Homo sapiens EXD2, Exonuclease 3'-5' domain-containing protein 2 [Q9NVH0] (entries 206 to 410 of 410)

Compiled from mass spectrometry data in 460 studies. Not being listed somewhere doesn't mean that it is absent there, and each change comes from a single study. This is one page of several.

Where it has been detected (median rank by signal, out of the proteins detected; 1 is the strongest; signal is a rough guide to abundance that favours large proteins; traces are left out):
• coronary artery endothelial cells — no. 3300 of 4800 (1 study)
• 22Rv1 cells — no. 3400 of 5100 (4 studies, 3300 to 3500)
• lung tumor — no. 3900 of 6800 (2 studies, 3600 to 4300)
• esophagus — no. 3700 of 6000 (1 study)
• IMR-90 cells — no. 4100 of 7500 (1 study)
• intestinal epithelial cell monolayers — no. 3600 of 5500 (1 study)
• TIG-3 cells — no. 3900 of 6700 (1 study)
• mammary xenograft tumor (Homo sapiens with Mus musculus) — no. 4400 of 8100 (1 study)
• organotypic epidermis — no. 4000 of 6700 (1 study)
• synovial fibroblasts — no. 3700 of 6000 (1 study)
• MDA-MB-231-LM2 cells — no. 3600 of 5600 (1 study)
• LPS141 cells — no. 4000 of 6600 (1 study)
• HMC3 cells — no. 4400 of 8100 (2 studies, 3900 to 4800)
• EGI-1 cells — no. 3700 of 5800 (1 study)
• bladder cancer cell lines — no. 3400 of 4900 (1 study)
• liver endothelial cells — no. 4500 of 8400 (1 study)
• anterior lens capsule — no. 3600 of 5500 (1 study)
• iPSC-derived microglia — no. 4000 of 6700 (2 studies, 3300 to 4800)
• HEK293 Flp-In cells — no. 4500 of 8400 (1 study)
• H1299 cells — no. 4300 of 7500 (2 studies, 4200 to 4400)
• lung endothelial cells — no. 4600 of 8500 (1 study)
• SNU-423 cells — no. 4000 of 6600 (1 study)
• neural stem cells — no. 4500 of 8400 (2 studies, 4300 to 4800)
• IGROV1 cells — no. 3600 of 5200 (1 study)
• Caco-2 cells — no. 4200 of 7100 (2 studies, 3700 to 4700)
• MRC-5 cells — no. 3800 of 5900 (1 study)
• SK-MEL-147 cells — no. 4500 of 8000 (1 study)
• EA.hy926 cells — no. 4400 of 7900 (2 studies, 3300 to 5600)
• RKO cells — no. 4200 of 7100 (4 studies, 2900 to 4800)
• blood outgrowth endothelial cells — no. 4600 of 8300 (1 study)
• NCI-H292 cells — no. 3900 of 6000 (1 study)
• mesenchymal stem cells — no. 4200 of 6900 (2 studies, 3600 to 4700)
• SK-N-BE(2) cells — no. 4100 of 6600 (2 studies, 3100 to 5000)
• SKOV3-IP1 cells — no. 4000 of 6300 (1 study)
• pancreatic cancer cells — no. 4000 of 6300 (3 studies, 2400 to 5300)
• kidney endothelial cells — no. 4700 of 8500 (1 study)
• leukemic stem/progenitor cells — no. 4500 of 7800 (1 study)
• OECM-1 cells — no. 4100 of 6700 (1 study)
• liver — no. 4000 of 6300 (2 studies, 3000 to 5000)
• colon organoids — no. 4400 of 7500 (1 study)
• HCCLM3 cells — no. 3900 of 5800 (1 study)
• brain endothelial cells — no. 4700 of 8500 (1 study)
• Panc 10.05 cells — no. 3800 of 5500 (1 study)
• Hep3B2.1-7 cells — no. 4200 of 6600 (1 study)
• HAP1 cells — no. 4400 of 7200 (6 studies, 2600 to 5500)
• Mast97 cells — no. 4800 of 8700 (1 study)
• Huh7 cells (Homo sapiens with SARS coronavirus) — no. 4200 of 6500 (1 study)
• CD34+ hematopoietic stem/progenitor cells — no. 4300 of 7000 (1 study)
• aortic endothelial cells — no. 4800 of 8600 (1 study)
• HT-1080 cells — no. 4800 of 8500 (2 studies, 4300 to 5300)
• MRC-5 cells (Homo sapiens with Simian adenovirus Y25 with Severe acute respiratory syndrome coronavirus 2) — no. 4000 of 5900 (1 study)
• MEL202 R625G-DEG cells — no. 4600 of 7900 (1 study)
• bone marrow mesenchymal stem cells — no. 4400 of 7100 (1 study)
• cardiac endothelial cells — no. 4800 of 8400 (1 study)
• iPSC-derived midbrain progenitor cells — no. 4300 of 6700 (1 study)
• U2OS cells — no. 4600 of 7500 (6 studies, 3300 to 5500)
• microglia — no. 4500 of 7200 (1 study)
• placenta barrier model — no. 4500 of 7200 (1 study)
• MEG-01 cells — no. 4600 of 7300 (2 studies, 4500 to 4600)
• H441 cells — no. 4700 of 7700 (2 studies, 4400 to 5100)
• OV81.2 cells — no. 4600 of 7200 (1 study)
• kidney tubulointerstitium — no. 4500 of 6800 (1 study)
• Ewing sarcoma cells — no. 4700 of 7300 (1 study)
• pancreas — no. 4300 of 6200 (1 study)
• colon goblet cells — no. 4500 of 6800 (1 study)
• HepG2 cells — no. 4900 of 7800 (9 studies, middle half 3800 to 5100)
• glioma stem cells — no. 5200 of 8500 (2 studies, 4800 to 5500)
• TEX cells — no. 4600 of 6800 (1 study)
• KM12C cells — no. 4600 of 6800 (1 study)
• MD55A3 cells — no. 4900 of 7700 (1 study)
• HT-29 cells — no. 5200 of 8600 (2 studies, 5100 to 5300)
• Jurkat cells — no. 5200 of 8400 (2 studies, 5100 to 5300)
• U937 cells — no. 4800 of 7300 (1 study)
• MDA-MB-468 cells — no. 4700 of 6700 (3 studies, 3300 to 5600)
• SK-MEL-2 cells — no. 5100 of 8000 (1 study)
• MM.1S cells — no. 4700 of 6800 (3 studies, 3600 to 5500)
• iPSC-derived dopaminergic neurons — no. 5400 of 8800 (1 study)
• THP-1 cells — no. 4800 of 7100 (1 study)
• liver sinusoidal endothelial cells — no. 4800 of 6800 (1 study)
• hESC-derived organoids — no. 4900 of 7200 (1 study)
• melanoma — no. 5000 of 7300 (1 study)
• cultured cancer cells — no. 5500 of 8300 (1 study)
• 1321N1 cells — no. 6300 of 11000 (1 study)
• LP-1 cells — no. 5600 of 8100 (1 study)
• trophectoderm-like cells — no. 5900 of 8600 (1 study)

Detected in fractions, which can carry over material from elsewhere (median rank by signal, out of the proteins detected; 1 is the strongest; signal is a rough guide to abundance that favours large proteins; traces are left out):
• SH-SY5Y cells, mitochondria — no. 280 of 3000 (1 study)
• PC-3 cells, membranes — no. 620 of 4600 (1 study)
• HEK293 cells, mitochondria — no. 930 of 5200 (4 studies, 380 to 1800)
• NCI-H358 tumoroids, extracellular matrix extract — no. 710 of 2500 (1 study)
• HCT116 cells, mitochondria — no. 780 of 2700 (1 study)

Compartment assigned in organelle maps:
• mitochondrion — NCI-H1568 cells, NCI-H1975 cells, NCI-H2009 cells, NCI-H727 cells, Flp-In 293 cells, U2OS cells, liver, HEK293 cells, THP-1 cells, iNeurons, A549 cells
• mitochondrial membrane — HCC827 cells, MCF7 cells, NCI-H322 cells, U251 cells

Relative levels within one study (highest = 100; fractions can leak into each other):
• prostate cancer cell lines 100, biliary tract cancer cell lines 63, central nervous system cancer cell lines 60, autonomic ganglia cancer cell lines 58, down to haematopoietic and lymphoid cancer cell lines 25
• SK-BR-3 cells 100, LCC2 cells 87, MCF7 cells 78, HCC70 cells 70, down to HCC1569 cells 45
• HCC1419 cells 100, MCF7 cells 84, HCC38 cells 71, T47D cells 67, down to CAL-51 cells 48
• induced pluripotent stem cells 100, RKO cells 40, HT-29 cells 39
• NALM-16 cells 100, BE-13 cells 91, TANOUE cells 86, KARPAS-45 cells 84, down to REH cells 15
• stromal vascular fraction 100, adipocytes 32
• HEK293T cells 100, U2OS cells 60, RPE1 cells 42, HCT116 cells 42
• A431 cells 100, NCI-H1975 cells 90, NCI-H2030 cells 81, MCF7 cells 76, down to Jurkat cells 15
• SW1990 cells 100, Panc 10.05 cells 48, MIA PaCa-2 cells 35, HPAC cells 34, down to AsPC-1 cells 1
• LNCaP cells 100, MCF7 cells 59, GAMG cells 53, HEK293 cells 26, down to K562 cells 5
• MOLM-16 cells 100, K562 cells 32, NOMO-1 cells 30
• fractions of HEK293T cells: REEP5-positive ER membrane vesicles 100, whole 66, microsomes 51

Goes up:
• riboflavin-deficient vs 1 µM riboflavin medium, 144 h [human A375 melanoma cells]: 2.5× (n=5)
• dexamethasone (1 µM, 48 h) vs untreated [human A549 lung adenocarcinoma cells]: 1.5× (n=4)
• EBV infection (4 days) vs uninfected [primary B cells isolated from human peripheral blood and cultured]: 1.8× (n=3)
• EBV infection (7 days) vs uninfected [primary B cells isolated from human peripheral blood and cultured]: 2.4× (n=3)
• EBV infection (14 days) vs uninfected [primary B cells isolated from human peripheral blood and cultured]: 2.6× (n=3)
• EBV infection (28 days) vs uninfected [primary B cells isolated from human peripheral blood and cultured]: 2.5× (n=3)
• triple-negative breast tumor vs matched adjacent non-tumor tissue [surgically resected breast tissue from patients with triple-negative breast cancer]: 1.7× (n=9)
• STM METTL3 inhibitor vs DMSO [cultured human cells]: 1.3× (n=4)
• 120 days of differentiation vs undifferentiated stem cells [human neocortex-derived neuroepithelial stem cell cultures]: 1.5× (n=2)
• rosiglitazone vs solvent control [adipocytes differentiated in culture from stromal vascular fraction cells of human subcutaneous adipose tissue]: 2.3× (n=7)
• doxycycline-induced EWSR1-FLI1 knockdown vs untreated [human EW-7 Ewing sarcoma cells with doxycycline-inducible EWSR1-FLI1 shRNA]: 1.6× (n=3)
• E326K GCase overexpression vs empty vector [human Flp-In T-REx HEK293 cells inducibly expressing V5-FLAG-tagged GCase or empty vector]: 1.7× (n=2)
• cPDS vs untreated [human HEK293T cells]: 1.6× (n=5)
• RSL3 vs vehicle (DMSO) [human HT-1080 fibrosarcoma cells]: 1.5× (n=3)
• PHD2 and GSTP1 double knockout vs control [human HT29 colorectal cancer cells]: 1.5× (n=3)
• day 7 of neuronal differentiation vs undifferentiated iPSCs [human KOLF2.1J iPSCs differentiated into neurons in culture]: 1.6× (n=5)
• day 4 of differentiation vs day 0 iPSCs [human Ff-I01 iPSCs differentiated into hepatocyte-like cells in 2D culture]: 1.7× (n=2)
• day 7 of differentiation vs day 0 iPSCs [human Ff-I01 iPSCs differentiated into hepatocyte-like cells in 2D culture]: 1.6× (n=3)
• day 11 of differentiation vs day 0 iPSCs [human Ff-I01 iPSCs differentiated into hepatocyte-like cells in 2D culture]: 1.5× (n=3)
• day 13 of differentiation vs day 0 iPSCs [human Ff-I01 iPSCs differentiated into hepatocyte-like cells in 2D culture]: 1.6× (n=3); this study has 2 more such comparisons
• pitavastatin (24 h) vs DMSO, in BRAF-inhibitor resistant cells [human K029A melanoma cells]: 1.3× (n=3)
• pitavastatin (24 h) vs DMSO, in LacZ-expressing cells [chronically BRAF-inhibitor adapted human K029A melanoma cells]: 1.3× (n=3)
• imatinib-resistant ImR vs parental K562, both drug-free [human K562 chronic myeloid leukemia cells and their imatinib-resistant derivative ImR]: 2.1× (n=4)
• hepatocellular carcinoma tumor vs adjacent non-tumor tissue [liver tissue from patients with hepatocellular carcinoma]: 2.2× (n=124)
• LNCaP prostate cancer cells vs benign RWPE-1 cells, both in MEM [human LNCaP prostate cancer cells vs human RWPE-1 benign prostate epithelial cells]: 1.6× (n=3)
• palbociclib (7 days) vs DMSO, in serum-containing medium [human MDA-MB-231 breast cancer cells]: 1.4× (n=2)
• palbociclib (7 days) vs DMSO, serum-free medium for the last 24 h [human MDA-MB-231 breast cancer cells]: 1.4× (n=3)
• TR-57 (150 nM, 48 h) vs DMSO vehicle [human MDA-MB-231 triple-negative breast cancer cells]: 1.6× (n=11)
• M1 polarization (LPS + IFN-gamma) vs M2 polarization (IL-4 + IL-13) [in vitro polarized macrophages derived from blood monocytes of healthy donors]: quantified only in M1 macrophages (n=3)
• EZH2 inhibitor vs DMSO [human OCI-Ly7 diffuse large B cell lymphoma cells]: 1.7× (n=4)
• EZH2 inhibitor vs DMSO [human OCI-Ly8 diffuse large B cell lymphoma cells]: 1.7× (n=4)
• RMC-7977 (168 h) vs DMSO [human PANC-1 pancreatic cancer cells]: 2.5× (n=3)
• 500 nM brequinar (7 days) vs DMSO [human PaTu-8902 pancreatic cancer cells]: 1.9× (n=3)
• 5 uM brequinar (7 days) vs DMSO [human PaTu-8902 pancreatic cancer cells]: 1.9× (n=3)
• PC3 prostate cancer cells vs benign RWPE-1 cells, both in MEM [human PC3 prostate cancer cells vs human RWPE-1 benign prostate epithelial cells]: 5.2× (n=3)
• day 3 vs day 0 of neuronal induction, 2D culture [human ReNcell neural stem cells differentiated into neurons]: 2.1× (n=2)
• day 8 vs day 0 of neuronal induction, 2D culture [human ReNcell neural stem cells differentiated into neurons]: 2.2× (n=2)
• day 18 vs day 0 of neuronal induction, 2D culture [human ReNcell neural stem cells differentiated into neurons]: 2.3× (n=2)
• day 3 vs day 0 of neuronal induction, 3D culture [human ReNcell neural stem cells differentiated into neurons]: 1.4× (n=2); this study has 2 more such comparisons
• retinoic acid in 10% FBS for 6 days vs undifferentiated [human SH-SY5Y neuroblastoma cells]: 3.3× (n=3)
• retinoic acid then retinoic acid plus TPA in 10% FBS for 6 days vs undifferentiated [human SH-SY5Y neuroblastoma cells]: 2.4× (n=3)
• retinoic acid in 3% FBS for 6 days vs undifferentiated [human SH-SY5Y neuroblastoma cells]: 2.2× (n=3)
• retinoic acid then retinoic acid plus TPA in 3% FBS for 6 days vs undifferentiated [human SH-SY5Y neuroblastoma cells]: 1.8× (n=3)
• differentiation for 10 days vs undifferentiated, wild type [human SH-SY5Y neuroblastoma cells]: 1.7× (n=3)
• CDS2 knockout vs control sgRNA [human SK-MEL-2 melanoma cells]: 1.6× (n=4)
• oxaliplatin vs untreated, both with OGT knockdown [human SW620 colorectal cancer cells]: 2.7× (n=3)
• PMA-differentiated M0 macrophages vs undifferentiated THP-1 monocytes [PMA-differentiated human THP-1 macrophages vs human THP-1 cells]: 2.2× (n=3)
• 2% DMSO vs N2B27 medium without DMSO [human naive pluripotent stem cells differentiated in 2D culture toward trophectoderm]: 1.6×
• TBXT-inhibiting DARPin D4 vs control DARPin E3_5, both with non-targeting sgRNA [human UM-Chor1 chordoma cells expressing Cas9]: 1.6× (n=3)
• TBXT-inhibiting DARPin D4 vs control DARPin E3_5, both with IGFBP3 knockout [human UM-Chor1 chordoma cells expressing Cas9]: 1.7× (n=3)

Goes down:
• prototypic OROV BeAn infection vs mock [brain organoids derived from human induced pluripotent stem cells]: 2.5× (n=3)
• novel reassortant OROV infection vs mock [brain organoids derived from human induced pluripotent stem cells]: 2.6× (n=3)
• BT-549 triple-negative breast cancer cells vs non-tumorigenic MCF-10A cells [human BT-549 breast cancer cells vs human MCF-10A breast epithelial cells]: 2.6× (n=9)
• embryoid bodies vs iPSCs [embryoid bodies differentiated from human hi12 iPSCs vs human hi12 induced pluripotent stem cells]: 1.5× (n=3)
• COX6B1 knockout vs wild type [human HEK293 cells]: 1.8× (n=3)
• NCGC-6782 (1 µM, 24 h) vs DMSO [human HT-1080 cells]: 1.7× (n=4)
• day 6 vs day 0 of neuronal differentiation [H9 human embryonic stem cells differentiating into induced neurons by NGN2 induction]: 1.4× (n=2)
• day 8 vs day 0 of neuronal differentiation [H9 human embryonic stem cells differentiating into induced neurons by NGN2 induction]: 1.4× (n=2)
• day 10 vs day 0 of neuronal differentiation [H9 human embryonic stem cells differentiating into induced neurons by NGN2 induction]: 1.3× (n=2)
• pro-fibrotic conditions (no bFGF, higher seeding density) vs control (bFGF) [decellularized extracellular matrix deposited by iPSC-derived cardiac fibroblasts]: 1.8× (n=3)
• day 3 of neuronal differentiation vs undifferentiated iPSCs [human KOLF2.1J iPSCs differentiated into neurons in culture]: 1.7× (n=5)
• day 1 vs day 0 of doxycycline-induced NGN3 differentiation [human NGN3-inducible iPSC-derived neurons (NGN3m line) differentiated in culture]: 1.5× (n=3)
• chronic BRAF-inhibitor resistant vs parental, both DMSO-treated [human K029A melanoma cells]: 2.2× (n=3)
• long-term estrogen-deprived (LTED) vs parental, both serum-starved and unstimulated [human MCF7 breast cancer cells]: 1.5× (n=3)
• MDA-MB-231 triple-negative breast cancer cells vs non-tumorigenic MCF-10A cells [human MDA-MB-231 breast cancer cells vs human MCF-10A breast epithelial cells]: 3.8× (n=9)
• SW620 vs SW480 cells [human SW620 colorectal adenocarcinoma cells vs human SW480 colorectal adenocarcinoma cells]: 1.4× (n=3)
• reconditioning with whole blood vs decellularized [tissue-engineered human veins]: 1.4× (n=15)

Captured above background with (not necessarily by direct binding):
• 3xFLAG-AMBRA1 pull-down vs 3xFLAG alone, both with pevonedistat [anti-FLAG pull-downs from human BT-16 atypical teratoid rhabdoid tumor cells]: 2.1× (n=5)
• GTPBP8-BirA* vs mitochondrial targeting sequence-BirA* control [streptavidin pull-downs of biotinylated proteins from mitochondria of human HEK293 Flp-In T-REx cells expressing BirA* fusions]: 4.6× (n=3)
• GTPBP8 S124A-BirA* vs mitochondrial targeting sequence-BirA* control [streptavidin pull-downs of biotinylated proteins from mitochondria of human HEK293 Flp-In T-REx cells expressing BirA* fusions]: 4.5× (n=3)
• wild-type GATAD1 pull-down vs non-induced control [anti-FLAG pull-downs from human Flp-In T-REx HEK-293 cells expressing BirA-FLAG-GATAD1]: 3.6× (n=3)
• GATAD1 S102P pull-down vs non-induced control [anti-FLAG pull-downs from human Flp-In T-REx HEK-293 cells expressing BirA-FLAG-GATAD1]: 2.1× (n=3)
• GATAD1 S102D pull-down vs non-induced control [anti-FLAG pull-downs from human Flp-In T-REx HEK-293 cells expressing BirA-FLAG-GATAD1]: 2× (n=3)
• GATAD1 S102A pull-down vs non-induced control [anti-FLAG pull-downs from human Flp-In T-REx HEK-293 cells expressing BirA-FLAG-GATAD1]: 3.9× (n=3)
• FLAG-TOM20 pull-down vs control pull-down [anti-FLAG pull-downs of mitochondria from human HEK293 Flp-In T-REx cells]: 6.7× (n=4)
• anti-TOMM20 antibody vs control IgG [antibody-guided proximity-labeling pull-downs from human HEK293T cells]: 6.4× (n=3)
• APEX2-SEC13 vs APEX2 alone, in TECPR2 mutant cells [human 293T cells expressing APEX2 alone or APEX2-tagged ER exit site components]: quantified only in MUT SEC13 (n=4)
• Af1521 beads vs empty beads, with wild-type PARP14 expressed [Af1521 macrodomain pull-downs from human HEK293T cells expressing YFP-PARP14 vs empty control-bead pull-downs from human HEK293T cells expressing YFP-PARP14]: 5.4× (n=5, technical repeats)
• Af1521 beads vs empty beads, with macrodomain 1 mutant PARP14 expressed [Af1521 macrodomain pull-downs from human HEK293T cells expressing YFP-PARP14 vs empty control-bead pull-downs from human HEK293T cells expressing YFP-PARP14]: 5.4× (n=5, technical repeats)
• TOMM22-FLAG pull-down vs empty vector control [anti-FLAG pull-downs from mitochondria of human HEK293T cells]: 4.8× (n=3)
• TOMM22-FLAG pull-down vs empty vector pull-down [anti-FLAG pull-downs from mitochondria of human HEK293T cells]: 4.4× (n=4)
• TOMM22-FLAG pull-down vs empty vector pull-down, both after tBu-PhoX crosslinking [anti-FLAG pull-downs from mitochondria of human HEK293T cells]: 34× (n=5)
• anti-ER pull-down vs rabbit IgG, both DMSO-treated [RIME pull-downs from human MCF7 cells]: quantified only in ER DMSO (n=4)
• anti-ER pull-down vs rabbit IgG, both Nutlin-treated [RIME pull-downs from human MCF7 cells]: quantified only in ER Nutlin (n=4)
• HA-FLAG-CCNF pull-down vs HA-FLAG-TBC1D7 pull-down [anti-HA pull-downs from human SH-SY5Y cells stably expressing HA-FLAG-tagged proteins]: quantified only in CCNF bait (n=3)
• YFP-PML pull-down vs wild-type control pull-down, both untreated [anti-GFP nanobody pull-downs from nuclear extracts of human U2OS cells]: 3.5× (n=4)
• YFP-PML pull-down vs wild-type control pull-down, both treated with 1 uM arsenic for 2 h [anti-GFP nanobody pull-downs from nuclear extracts of human U2OS cells]: 2.9× (n=4)
• APEX2-ULK1-K46I vs APEX2 alone, both tethered to mitochondria [APEX2 proximity-labelling streptavidin pull-downs from human U2OS Flp-In T-REx cells expressing mitochondria-anchored FRB-FIS1]: 3.6× (n=3)

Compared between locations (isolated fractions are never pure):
• late vs early endosomes, infected without amphotericin B [Homo sapiens A549 cells]: 1.6× lower (n=3)
• primary adipocytes vs stromal vascular fraction [Homo sapiens]: 2.9× lower (n=7)
• membrane/organelle fraction vs cytosol, resting cells [Homo sapiens CD4+ T cells]: 3.1× higher (n=3)
• cultured fibroblasts vs cultured keratinocytes [Homo sapiens]: 3× lower (n=5)
• nuclear vs cytoplasmic fraction, mock-infected [Homo sapiens foreskin fibroblasts]: 5.2× higher (n=3)
• immortalized HCMEC/D3 cells vs primary HBMVEC [Homo sapiens]: 1.6× lower (n=3)
• nuclear fraction vs cytoplasmic fraction [Homo sapiens HEK293F cells]: 5.6× higher (n=4)
• HT-29 cells vs iPSCs [Homo sapiens]: 2.5× lower (n=3)
• RKO cells vs iPSCs [Homo sapiens]: 2.5× lower (n=3)

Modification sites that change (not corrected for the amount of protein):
• S407 phosphorylation (Q9NVH0): 30 min anti-IgM stimulation vs unstimulated, both with DMSO solvent [human BL-2 Burkitt lymphoma cells]: 1.7× lower (n=2)
• S407 phosphorylation (Q9NVH0): 10% serum (10 min) vs untreated [human cardiac myocytes (HCM) in culture]: 25× lower (n=4)
• S407 phosphorylation (Q9NVH0): DYRK1A(WT)-SFB overexpression vs parental [human RPE-1 retinal pigment epithelial cells]: 2.7× higher (n=4)
• S407 phosphorylation (Q9NVH0): kinase-dead DYRK1A(K188R)-SFB vs wild-type DYRK1A-SFB overexpression [human RPE-1 retinal pigment epithelial cells]: 3.9× lower (n=4)